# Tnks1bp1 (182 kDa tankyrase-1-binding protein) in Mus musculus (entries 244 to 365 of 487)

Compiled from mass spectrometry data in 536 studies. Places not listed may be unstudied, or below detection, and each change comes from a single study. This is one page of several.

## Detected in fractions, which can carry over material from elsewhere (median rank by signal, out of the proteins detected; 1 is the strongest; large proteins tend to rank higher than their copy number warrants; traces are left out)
- hippocampus, cytosol  rank 1800 of 7800 (1 study)
- liver, cytoplasm  rank 1600 of 6600 (1 study)
- kidney, nuclear extract  rank 1800 of 7200 (1 study)

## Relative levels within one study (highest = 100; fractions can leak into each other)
- mesangial cells 100, glomerular endothelial cells 71, podocytes 6
- late 1-cell embryo 100, MII oocytes 92, late 2-cell embryo 85, 4-cell embryo 78, down to blastocyst 34
- cultured microglia 100, microglia 19, BV-2 cells 2
- hippocampus 100, cerebral cortex 72, cerebellum 41
- gonadal adipose tissue 100, lung 94, subcutaneous white adipose tissue 89, liver 81, down to bone marrow 17
- paw skin 100, sciatic nerve 97, dorsal root ganglion 64, dorsal spinal cord 14
- frontal cortex 100, hippocampus 90, septum 89, cerebellum 70, down to olfactory bulb 48
- fractions of 4T1 cells: blebbisomes 100, large extracellular vesicles 69, small extracellular vesicles 42, 2800 g pellet 39, down to motile vesicles 21

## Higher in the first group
- rapamycin vs no rapamycin, both with anti-IgM + anti-CD40 + IL-4, in primary B cells from mouse lymph nodes, activated in culture: 2x (n=3)
- MYCi361 vs untreated, both activated, in primary B cells from mouse lymph nodes: 1.7x (n=3)
- Dot1l knockout vs wild type, in mouse CD8 T cells activated and expanded in culture for 8 days: 1.6x (n=4)
- SGC-0946 vs DMSO, in mouse CD8 T cells activated and expanded in culture for 8 days: 1.6x (n=4)
- serum/LIF steady state vs 2iL ground state, in mouse E14Tg2a embryonic stem cells: 2.1x (n=3)
- high-fat diet-induced obesity vs chow-fed control, in inguinal white adipose tissue of adult male C57BL/6J mice: 2.2x (n=5)
- 4F mini-oocytes (day 21) vs in vivo fully grown oocytes, in oocyte-like cells (mini-oocytes) induced in culture from mouse embryonic stem cells vs fully grown oocytes collected from ovaries of mice: 1.7x (n=3)
- postnatal day 5 vs day 2, in oocytes isolated from mouse ovaries: 3.4x (n=6)
- smooth muscle-specific LRP1 knockout vs wild type, in superior mesenteric artery of 14-week-old mice: quantified only in LRP1 knockout (n=4)
- HDAC1 knockout vs wild type, under classical Th2 polarisation, in in vitro polarised CD4+ T cells from spleen and lymph nodes of mice: 1.4x (n=4)

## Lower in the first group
- low-quality vs standard-quality feeder layer, medium at 6 h, in conditioned medium of lethally irradiated mouse 3T3-J2 fibroblast feeder cells: 3.7x (n=3)
- 8-cell embryo vs 4-cell embryo, in mouse oocytes and preimplantation embryos: 1.5x (n=3)
- LPS + IL-4 stimulation vs naive, in primary B cells from mouse lymph nodes, activated in culture: 1.9x (n=3)
- TLR9 ligand added vs none, in wild-type B cells stimulated with anti-IgM and anti-CD40, in splenic CD23+ B cells from mice, purified and stimulated in vitro: 1.7x (n=4)
- TLR9 ligand added vs none, in Rock1 knockout B cells stimulated with anti-IgM and anti-CD40, in splenic CD23+ B cells from mice, purified and stimulated in vitro: 1.4x (n=4)
- anti-CD40 + IL-4 (40 h) vs naive, in B cells purified from lymph nodes of adult C57BL/6 mice: 2.6x (n=3)
- anti-IgM (40 h) vs naive, in B cells purified from lymph nodes of adult C57BL/6 mice: 3.2x (n=3)
- anti-IgM + anti-CD40 (40 h) vs naive, in B cells purified from lymph nodes of adult C57BL/6 mice: 4.6x (n=3)
- anti-IgM + anti-CD40 + IL-4 (40 h) vs naive, in B cells purified from lymph nodes of adult C57BL/6 mice: 2.1x (n=3)
- anti-IgM + IL-4 (40 h) vs naive, in B cells purified from lymph nodes of adult C57BL/6 mice: 2x (n=3)
- CD3/CD28 activation for 24 h vs non-stimulated, empty vector, in primary CD4+ T cells from mice transduced with an empty vector: 1.7x (n=4)
- CD3/CD28 activation for 48 h vs non-stimulated, empty vector, in primary CD4+ T cells from mice transduced with an empty vector: 2.2x (n=4)
- CD3/CD28 stimulation for 48 h vs not stimulated, Foxk1 knockout, in CD8+ T cells from wild-type mice: 2x (n=4)
- CRM12 C. rodentium-attached cells (6 dpi) vs uninfected, in EpCAM+ colonic epithelial cells sorted from distal colon of C57BL/6 mice: 1.5x (n=3)
- NMDA-induced chemical LTD vs untreated, in primary cortical neurons cultured from E16.5 C57BL/6 mouse embryos: 1.4x (n=4)
- CYLD-deficient vs wild-type, day 3 of reprogramming, in mouse embryonic fibroblasts and early iPSC colonies during reprogramming with Yamanaka factors: 1.6x (n=3)
- CYLD-deficient vs wild-type, day 4 of reprogramming, in mouse embryonic fibroblasts and early iPSC colonies during reprogramming with Yamanaka factors: 2x (n=3)
- 8 weeks high-fat diet vs 8 weeks regular chow, in epididymal visceral white adipose tissue of mice: 2.4x (n=5)
- 4 weeks high-fat diet then 4 weeks chow vs 8 weeks regular chow, in epididymal visceral white adipose tissue of mice: 3.6x (n=5)
- medium from Atg7 knockout adipocytes vs medium from wild type adipocytes, both on high-fat diet, in medium conditioned for 24 h by gonadal white adipose tissue adipocytes from high-fat-diet-fed mice: 1.7x (n=4)
- heterozygous Chchd10 mutant knock-in vs wild type, in heart tissue of mice: 1.3x (n=4)
- Rbm20 R636Q knock-in vs wild type, in NP-40 soluble fraction of left ventricles of 14-17 week old mice: 1.4x (n=6)
- 4 weeks vs 1 week of age, in kidney of C57BL/6J mice: 1.6x (n=10)
- SEKI melanoma xenograft cachexia vs tumour-free controls, females, in liver of BALB/c nude mice: 1.4x (n=2)
- liver-specific Lonp1 knockout vs wild type, in liver of mice: 1.8x (n=3)
- IgE, IL-4 and IL-33 vs untreated, in cultured primary mouse mast cells: 2.1x (n=4)
- postnatal day 15 vs day 10, in oocytes isolated from mouse ovaries: 2.6x (n=6)
- 24 h 2D culture of primary hepatocytes vs whole liver, in primary hepatocytes isolated from liver of adult male C57BL/6NTac mice and 2D-cultured vs liver of adult male C57BL/6NTac mice: 4.2x (n=8)
- zygotene vs leptotene spermatocytes, in sorted male germ cells from mouse testis: 1.8x (n=3)
- pathogenic Th2 (TSLP + anti-GITR) vs classical Th2 polarisation, in HDAC1 knockout cells, in in vitro polarised CD4+ T cells from spleen and lymph nodes of mice: 1.3x (n=4)

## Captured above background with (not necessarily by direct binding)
- astrocyte TurboID pull-down vs tdTomato control pull-down, both PBS-injected, in streptavidin pull-downs of biotinylated proteins from cortex of adult mice with astrocyte-specific AAV expression: 2.7x (n=3)
- astrocyte TurboID pull-down vs tdTomato control pull-down, both LPS-injected, in streptavidin pull-downs of biotinylated proteins from cortex of adult mice with astrocyte-specific AAV expression: 4.7x (n=3)
- Nex-TurboID vs wild type without TurboID, in streptavidin pull-downs of biotinylated proteins from brain of adult mice: 3.2x (n=3)
- TH-Cre;Rosa26-TurboID biotinylated-protein pull-down vs wild-type without TurboID, in streptavidin pull-downs from brainstem of adult mice: quantified only in TurboID mice (n=3)
- BirA*-palladin proximity labelling vs BirA* control, in streptavidin pull-downs of biotinylated proteins from mouse im-PSC-C2 pancreatic fibroblasts: 2.3x (n=3)
- BirA*-ponsin proximity labelling vs BirA* alone, in streptavidin pull-downs of biotinylated proteins from mouse im-PSC-C2 pancreatic fibroblasts: 2.2x (n=3)
- BirA*-p130Cas proximity labelling vs BirA* alone, in streptavidin pull-downs of biotinylated proteins from mouse im-PSC-C2 pancreatic fibroblasts: 2x (n=3)
- R3 peptide pull-down vs A3 control peptide pull-down, in pull-downs with biotinylated peptides from sciatic nerve axoplasm of mice: quantified only in R3 peptide (n=3)
- R4 peptide pull-down vs N4 control peptide pull-down, in pull-downs with biotinylated peptides from sciatic nerve axoplasm of mice: 20x (n=3)
- PSD-targeted TurboID vs no TurboID, in streptavidin pull-downs from somatosensory cortex of Sim1-Cre mice (layer 5 PT neurons): quantified only in Sim1 PSD (n=2)

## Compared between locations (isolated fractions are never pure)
- MoVes vs large EVs, in extracellular vesicles from mouse 4T1 breast cancer cells: 3.7x lower (n=3)
- isolated brain endothelial cells vs full brain tissue, in Mus musculus: 2.2x higher (n=4)
- distal vs proximal colon epithelium, in Mus musculus: 1.6x lower (n=4)
- dorsal spinal cord vs dorsal root ganglia, in Mus musculus: 4.6x lower (n=6)
- kidney vs liver, ZT4, in Mus musculus nuclear extract: 1.7x lower (n=3)
- podocytes vs endothelial cells, in Mus musculus: 12x lower (n=5)
- tendon vs central muscle, in soleus muscle of mice, dissected into parts: 2.6x higher (n=4)
- tendon vs muscle-tendon junction, in soleus muscle of mice, dissected into parts: 2.3x higher (n=4)

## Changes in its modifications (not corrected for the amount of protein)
- S1022 phosphorylation (P58871): BCNU and auranofin (2 h) vs untreated, both stimulated with insulin, in 3T3-L1 adipocytes differentiated in culture from fibroblasts: 4.5x higher (n=4)
- S1022 phosphorylation (P58871): insulin stimulation vs no insulin, both untreated, in 3T3-L1 adipocytes differentiated in culture from fibroblasts: 5.2x higher (n=4)
- S1022 phosphorylation (P58871): insulin (100 nM, 10 min) vs no insulin, in control cells, in mouse 3T3-L1 adipocytes differentiated in culture: 11x higher (n=6)
- S1022 phosphorylation (P58871): insulin (100 nM, 10 min) vs no insulin, in dexamethasone-treated cells, in mouse 3T3-L1 adipocytes differentiated in culture: 10x higher (n=4)
- S1022 phosphorylation (P58871): insulin (100 nM, 10 min) vs no insulin, in TNF-treated cells, in mouse 3T3-L1 adipocytes differentiated in culture: 6.1x higher (n=4)
- S1022 phosphorylation (P58871): insulin (100 nM, 10 min) vs no insulin, in MPQ-treated cells, in mouse 3T3-L1 adipocytes differentiated in culture: 12x higher (n=4); this study has 2 more such comparisons
- S1022 phosphorylation (P58871): BVD-523 vs no inhibitor, Erk1 R84S, day 3, in mouse NIH3T3 cell clones stably expressing human Erk1: 2.1x lower (n=3)
- S1022 phosphorylation (P58871): Fgfr2 lacking exon 18 overexpression vs GFP, in mouse NMuMG mammary epithelial cells stably expressing the indicated construct: 2.2x higher (n=4)
- S1022 phosphorylation (P58871): Fgfr2 lacking exon 18 vs full-length Fgfr2, in mouse NMuMG mammary epithelial cells stably expressing the indicated construct: 2.1x higher (n=4)
- S1024 phosphorylation (P58871): insulin (100 nM, 10 min) vs no insulin, in control cells, in mouse 3T3-L1 adipocytes differentiated in culture: 22x higher (n=6)
- S1024 phosphorylation (P58871): insulin (100 nM, 10 min) vs no insulin, in dexamethasone-treated cells, in mouse 3T3-L1 adipocytes differentiated in culture: 4.3x higher (n=4)
- S1024 phosphorylation (P58871): insulin (100 nM, 10 min) vs no insulin, in MPQ-treated cells, in mouse 3T3-L1 adipocytes differentiated in culture: 18x higher (n=4)
- S1024 phosphorylation (P58871): insulin (100 nM, 10 min) vs no insulin, in antimycin A-treated cells, in mouse 3T3-L1 adipocytes differentiated in culture: 14x higher (n=4); this study has 2 more such comparisons
- S1028 phosphorylation (P58871): BVD-523 vs no inhibitor, Erk1 R84S, day 3, in mouse NIH3T3 cell clones stably expressing human Erk1: 4.4x lower (n=3)
- S1063 phosphorylation (P58871): 32 °C vs 37 °C, both in 350 mOsm/l medium, in quiescent primary lung fibroblasts from mice, grown to confluence in culture: 1.5x higher (n=2)
- S1131 phosphorylation (P58871): high KCl (56 mM, 5 min) vs low KCl (5.6 mM, 5 min), in cultured hippocampal neurons from mouse embryos (DIV21): 1.9x lower (n=4)
- S1131 phosphorylation (P58871): long-acting glucagon analogue vs vehicle, chow diet, in liver of mice: 1.8x lower (n=4)
- S1136 phosphorylation (P58871): TNF vs untreated, both insulin-stimulated, in mouse 3T3-L1 adipocytes differentiated in culture: 2.5x higher (n=4)
- S1136 phosphorylation (P58871): TNF vs untreated, both unstimulated, in mouse 3T3-L1 adipocytes differentiated in culture: 2.8x higher (n=4)
- S1136 phosphorylation (P58871): day 3 vs day 1 after plating, wild-type Erk1, in mouse NIH3T3 cell clones stably expressing human Erk1: 1.9x lower (n=3)
- S1212 phosphorylation (P58871): insulin (100 nM, 10 min) vs no insulin, in control cells, in mouse 3T3-L1 adipocytes differentiated in culture: 1.7x lower (n=6)
- S1212 phosphorylation (P58871): chronic insulin vs untreated, both insulin-stimulated, in mouse 3T3-L1 adipocytes differentiated in culture: 2.8x higher (n=4)
- S1212 phosphorylation (P58871): TNF vs untreated, both insulin-stimulated, in mouse 3T3-L1 adipocytes differentiated in culture: 2x higher (n=4)
- S1212 phosphorylation (P58871): antimycin A vs untreated, both insulin-stimulated, in mouse 3T3-L1 adipocytes differentiated in culture: 2.9x higher (n=4)
- S1212 phosphorylation (P58871): antimycin A vs untreated, both unstimulated, in mouse 3T3-L1 adipocytes differentiated in culture: 2.2x higher (n=4)
- S1212 phosphorylation (P58871): HBSS starvation (1 h) vs fed DMEM, in ULK1-re-expressing cells, in ULK1/ULK2 double knockout mouse embryonic fibroblasts: 1.8x lower (n=5)
- S1223 phosphorylation (P58871): human ULK1 re-expression vs vector control, both starved in HBSS, in ULK1/ULK2 double knockout mouse embryonic fibroblasts: 11x higher (n=5)
- S1241 phosphorylation (P58871): insulin (100 nM, 10 min) vs no insulin, in MPQ-treated cells, in mouse 3T3-L1 adipocytes differentiated in culture: 1.8x higher (n=4)
- S1241 phosphorylation (P58871): TNF vs untreated, both insulin-stimulated, in mouse 3T3-L1 adipocytes differentiated in culture: 2.6x higher (n=4)
- S1241 phosphorylation (P58871): TNF vs untreated, both unstimulated, in mouse 3T3-L1 adipocytes differentiated in culture: 2.5x higher (n=4)
- S1246 phosphorylation (P58871): HBSS starvation (1 h) vs fed DMEM, in ULK1-re-expressing cells, in ULK1/ULK2 double knockout mouse embryonic fibroblasts: 1.9x lower (n=5)
- S1290 phosphorylation (P58871): chronic insulin vs untreated, both insulin-stimulated, in mouse 3T3-L1 adipocytes differentiated in culture: 1.6x higher (n=4)
- S1290 phosphorylation (P58871): etoposide (0.5 µM, 4 h) vs untreated, in mouse embryonic stem cells grown in SILAC medium: 1.6x lower (n=2)
- S1370 phosphorylation (P58871): chronic insulin vs untreated, both insulin-stimulated, in mouse 3T3-L1 adipocytes differentiated in culture: 4.6x higher (n=4)
- S1373 phosphorylation (P58871): chronic insulin vs untreated, both insulin-stimulated, in mouse 3T3-L1 adipocytes differentiated in culture: 2.1x higher (n=4)
- S1373 phosphorylation (P58871): TNF vs untreated, both insulin-stimulated, in mouse 3T3-L1 adipocytes differentiated in culture: 1.5x higher (n=4)
- S1375 phosphorylation (P58871): chronic insulin vs untreated, both insulin-stimulated, in mouse 3T3-L1 adipocytes differentiated in culture: 1.8x higher (n=4)
- S1375 phosphorylation (P58871): enalapril and metoprolol vs saline, in sham-operated mice, in left ventricle tissue of adult mice: 1.7x lower (n=6)
- S1375 phosphorylation (P58871): long-acting glucagon analogue vs vehicle, wild type on high-fat diet, in liver of mice: 2.7x lower (n=4)
- S1437 phosphorylation (P58871): chronic insulin vs untreated, both insulin-stimulated, in mouse 3T3-L1 adipocytes differentiated in culture: 1.6x higher (n=4)
- S1442 phosphorylation (P58871): etoposide (0.5 µM, 4 h) vs untreated, in mouse embryonic stem cells grown in SILAC medium: 2x higher (n=2)
- S1611 and/or S1612 phosphorylation (P58871): chronic insulin vs untreated, both insulin-stimulated, in mouse 3T3-L1 adipocytes differentiated in culture: 1.7x higher (n=4)
- S1611 and/or S1612 phosphorylation (P58871): JAK2 V617F vs wild-type JAK2, both untreated, in mouse Ba/F3 pro-B cells expressing JAK2: quantified only in WT untreated (n=4)
- S1611 and/or S1612 phosphorylation (P58871): EPO vs untreated, wild-type JAK2, in mouse Ba/F3 pro-B cells expressing JAK2: 2.8x lower (n=4)
- S1611 and/or S1612 phosphorylation (P58871): ruxolitinib and EPO vs EPO alone, wild-type JAK2, in mouse Ba/F3 pro-B cells expressing JAK2: 1.6x higher (n=4)
- S1643 phosphorylation (P58871): HBSS starvation (1 h) vs fed DMEM, in ULK1-re-expressing cells, in ULK1/ULK2 double knockout mouse embryonic fibroblasts: 1.7x lower (n=5)
- S1643 phosphorylation (P58871): Fgfr2 lacking exon 18 fused to Bicc1 vs full-length Fgfr2 fused to Bicc1, in mouse NMuMG mammary epithelial cells stably expressing the indicated construct: 1.7x higher (n=3)
- S1645 phosphorylation (P58871): dexamethasone vs untreated, both insulin-stimulated, in mouse 3T3-L1 adipocytes differentiated in culture: 2.3x lower (n=4)
- S1657 phosphorylation (P58871): insulin stimulation vs no insulin, both untreated, in 3T3-L1 adipocytes differentiated in culture from fibroblasts: 1.9x higher (n=4)
- S1657 phosphorylation (P58871): insulin (100 nM, 10 min) vs no insulin, in control cells, in mouse 3T3-L1 adipocytes differentiated in culture: 2.3x higher (n=6)
- S1657 phosphorylation (P58871): insulin (100 nM, 10 min) vs no insulin, in dexamethasone-treated cells, in mouse 3T3-L1 adipocytes differentiated in culture: 1.6x higher (n=4)
- S1657 phosphorylation (P58871): insulin (100 nM, 10 min) vs no insulin, in MPQ-treated cells, in mouse 3T3-L1 adipocytes differentiated in culture: 2.4x higher (n=4)
- S1657 phosphorylation (P58871): insulin (100 nM, 10 min) vs no insulin, in antimycin A-treated cells, in mouse 3T3-L1 adipocytes differentiated in culture: 2x higher (n=4)